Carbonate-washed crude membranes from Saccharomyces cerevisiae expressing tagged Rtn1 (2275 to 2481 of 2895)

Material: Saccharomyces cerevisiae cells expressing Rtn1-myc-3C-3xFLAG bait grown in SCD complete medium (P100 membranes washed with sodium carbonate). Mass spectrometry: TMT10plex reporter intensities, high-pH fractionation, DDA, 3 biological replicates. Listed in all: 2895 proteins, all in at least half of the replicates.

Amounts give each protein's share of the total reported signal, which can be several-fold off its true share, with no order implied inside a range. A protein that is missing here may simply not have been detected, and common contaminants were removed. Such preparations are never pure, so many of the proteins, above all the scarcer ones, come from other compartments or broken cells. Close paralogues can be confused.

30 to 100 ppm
- ABD1 — annotated in: nucleus
- AGE1 — annotated in: cytoplasm
- AIM10 — annotated in: mitochondrion
- AIM18 — annotated in: mitochondrion
- AIM20 — annotated in: vacuole
- AIM3 — annotated in: membrane raft
- APC11
- ARH1 — annotated in: mitochondrion
- ARL3 — annotated in: Golgi
- ART5
- ATG13 — annotated in: cytoplasm and preautophagosomal structure
- ATG21 — annotated in: cytoplasm and vacuole
- ATG36 — annotated in: peroxisome
- BCS1 — annotated in: mitochondrion
- BDH2 — annotated in: cytoplasm and nucleus
- BEM4 — annotated in: nucleus and cytoplasm
- BIM1 — annotated in: cytoplasm and cytoskeleton
- BMT2 — annotated in: nucleus and nucleolus
- BUD17 — annotated in: cytoplasm and nucleus
- CAK1
- CBF2 — annotated in: nucleus and chromosome
- CDC27 — annotated in: cytoplasm and nucleus
- CKS1
- COG4 — annotated in: Golgi
- CRT10
- CSH1 — annotated in: vacuole
- CUS1 — annotated in: nucleus
- DID4 — annotated in: cytoplasm and endosome membrane
- DMA2 — annotated in: cytoplasm
- DSS1 — annotated in: mitochondrion
- DUO1 — annotated in: nucleus and cytoplasm
- ECM25 — annotated in: cytoplasm
- ENA1 — annotated in: cell membrane
- ENT4
- ERP6 — annotated in: endoplasmic reticulum
- ERS1 — annotated in: endosome membrane and vacuole
- ESL1
- FAD1 — annotated in: cytoplasm
- FKH2 — annotated in: nucleus and cytoplasm
- FMC1 — annotated in: mitochondrion
- FMP30 — annotated in: mitochondrion
- FSH3
- FZF1 — annotated in: nucleus
- GEP4 — annotated in: mitochondrion
- GPI14 — annotated in: endoplasmic reticulum
- GPI2 — annotated in: membrane
- GSY1
- GYP6 — annotated in: cytoplasm
- GYP8
- HAL9 — annotated in: cytoplasm and nucleus
- HFI1 — annotated in: nucleus
- HO — annotated in: nucleus
- HOB2 — annotated in: cell membrane and endoplasmic reticulum
- HSL7 — annotated in: bud neck
- HST1 — annotated in: nucleus
- IMG1 — annotated in: mitochondrion
- IMP3 — annotated in: nucleus and nucleolus
- INM1 — annotated in: cytoplasm and nucleus
- IOC3 — annotated in: nucleus
- IOC4 — annotated in: nucleus
- IVY1 — annotated in: vacuole
- JEM1 — annotated in: endoplasmic reticulum and nucleus
- KAP120 — annotated in: cytoplasm and nucleus
- KAP122 — annotated in: nucleus
- KAR1 — annotated in: cytoplasm and cytoskeleton
- KCS1 — annotated in: cytoplasm
- KRE28 — annotated in: nucleus and chromosome
- LCP5 — annotated in: nucleus and nucleolus
- LDO45 — annotated in: endoplasmic reticulum and lipid droplet
- LEU3 — annotated in: nucleus
- LSB5 — annotated in: cytoplasm and cell cortex
- LST4
- LST8 — annotated in: cell membrane and vacuole
- LYS14 — annotated in: nucleus
- MCH1 — annotated in: vacuole
- MED7 — annotated in: nucleus
- MET30 — annotated in: cytoplasm and nucleus
- MET4 — annotated in: nucleus
- MFB1 — annotated in: mitochondrion
- MIL1 — annotated in: Golgi and early endosome membrane
- MON1 — annotated in: endosome and multivesicular body membrane
- MPM1 — annotated in: mitochondrion
- MRP13 — annotated in: mitochondrion
- MRP21 — annotated in: mitochondrion
- MRPL36 — annotated in: mitochondrion
- MRPL4 — annotated in: mitochondrion
- MRPS17 — annotated in: mitochondrion
- MRX10 — annotated in: mitochondrion
- MSD1 — annotated in: mitochondrion
- MSM1 — annotated in: mitochondrion
- MTG1 — annotated in: mitochondrion
- MVP1 — annotated in: cytoplasm and endosome membrane
- NBP35 — annotated in: cytoplasm and nucleus
- NNR1 — annotated in: cytoplasm and mitochondrion
- NUF2 — annotated in: nucleus and chromosome
- ORC3 — annotated in: nucleus
- OTU2
- PAD1 — annotated in: mitochondrion
- PAH1 — annotated in: cytoplasm and nucleus
- PAN2 — annotated in: cytoplasm
- PBA1 — annotated in: cytoplasm
- PEF1 — annotated in: cytoplasm and nucleus
- PEP7 — annotated in: vacuole
- PET54 — annotated in: mitochondrion
- PEX27 — annotated in: peroxisome
- PEX6 — annotated in: cytoplasm and cytosol
- PFK26
- PIN4 — annotated in: cytoplasm
- PLP1 — annotated in: cytoplasm
- PMU1 — annotated in: cytoplasm and nucleus
- PNT1 — annotated in: mitochondrion
- POL12 — annotated in: nucleus
- POL31 — annotated in: nucleus
- POP2 — annotated in: cytoplasm and nucleus
- PRP16 — annotated in: nucleus
- PRP22 — annotated in: nucleus
- PRP9 — annotated in: nucleus
- PRR1 — annotated in: cytoplasm
- PTP3 — annotated in: cytoplasm
- PYK2
- RAD26 — annotated in: nucleus
- RAD33 — annotated in: nucleus
- RAD52 — annotated in: nucleus
- RAD59 — annotated in: nucleus
- RAF1
- RAI1 — annotated in: nucleus
- RCO1 — annotated in: nucleus
- REF2 — annotated in: nucleus
- REX4 — annotated in: nucleus
- RFA3 — annotated in: nucleus
- RLF2 — annotated in: nucleus
- RMT2 — annotated in: cytoplasm and nucleus
- RPF2 — annotated in: nucleus and nucleolus
- RPH1 — annotated in: nucleus
- RPM2 — annotated in: mitochondrion
- RPP1 — annotated in: nucleus
- RPP2A — annotated in: cytoplasm
- RRP4 — annotated in: cytoplasm and nucleus
- RTC4 — annotated in: cytoplasm and nucleus
- RTK1
- RXT3 — annotated in: nucleus
- SAY1 — annotated in: endoplasmic reticulum
- SCM3 — annotated in: nucleus
- SCP1 — annotated in: cytoplasm and cytoskeleton
- SCW11 — annotated in: secreted and cell wall
- SFH1 — annotated in: nucleus
- SIM1 — annotated in: secreted and cell wall
- SIP1 — annotated in: cytoplasm and vacuole
- SIT4 — annotated in: cytoplasm
- SKN7 — annotated in: nucleus
- SLI15 — annotated in: nucleus and cytoplasm
- SMP3 — annotated in: endoplasmic reticulum
- SNA4 — annotated in: vacuole
- SNF7 — annotated in: cytoplasm and endosome membrane
- SNG1 — annotated in: membrane
- SNX41 — annotated in: prevacuolar compartment and endosome
- SPE1 — annotated in: cytoplasm
- SRB2 — annotated in: nucleus
- SRB8 — annotated in: nucleus
- SSB2 — annotated in: cytoplasm
- SSF2 — annotated in: nucleus and nucleolus
- SSL2 — annotated in: nucleus
- SSN2 — annotated in: nucleus
- STE11
- SUA5 — annotated in: cytoplasm and nucleus
- SWI1 — annotated in: nucleus
- SWR1 — annotated in: nucleus
- SYO1 — annotated in: cytoplasm and nucleus
- TAF9 — annotated in: nucleus
- TAM41 — annotated in: mitochondrion
- TCM62 — annotated in: mitochondrion
- TDA7 — annotated in: vacuole
- TDA9 — annotated in: nucleus
- TES1 — annotated in: peroxisome
- TFB2 — annotated in: nucleus
- TFB3 — annotated in: nucleus
- TFC7 — annotated in: nucleus
- THP1 — annotated in: nucleus
- TPK3
- TRS23 — annotated in: Golgi and endoplasmic reticulum
- UBC13
- UBP12
- URC2 — annotated in: cytoplasm and nucleus
- VFA1 — annotated in: cytoplasm and endosome
- VHS3
- VPS27 — annotated in: endosome membrane
- VPS38 — annotated in: Golgi and endosome membrane
- XKS1 — annotated in: cytoplasm
- YBR255C-A — annotated in: membrane
- YDL012C — annotated in: cell membrane
- YDR222W — annotated in: cytoplasm
- YDR239C — annotated in: cytoplasm
- YEH1 — annotated in: lipid droplet and membrane
- YGR117C
- YJR011C
- YKL023W — annotated in: cytoplasm
- YLR173W — annotated in: membrane
- YNK1 — annotated in: cytoplasm and mitochondrion
- YNL058C — annotated in: vacuole
- YNL208W — annotated in: mitochondrion
- YNL234W
- YNR034W-A — annotated in: cytoplasm
- YOR385W — annotated in: cytoplasm
- YPL067C — annotated in: cytoplasm
- YPL109C — annotated in: mitochondrion
- YPL225W — annotated in: cytoplasm
- YTA6